dctn4 Dynactin 4, Danio rerio [A0A0R4IT69]

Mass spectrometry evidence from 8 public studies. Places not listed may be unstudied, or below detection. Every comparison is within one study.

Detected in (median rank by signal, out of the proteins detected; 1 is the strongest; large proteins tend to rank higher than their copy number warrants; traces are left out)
  heart; #570 of 1200 (1 study)
  PAC2 cells; #2200 of 6400 (1 study)
  eye; #1600 of 2700 (1 study)
  larva; #2500 of 6000 (1 study)
  ventricle; #2300 of 5000 (1 study)
  atrium; #2500 of 5300 (1 study)
  sperm; #2400 of 4700 (1 study)
  liver; #2900 of 5200 (1 study)
  larval trunk; #3100 of 5700 (1 study)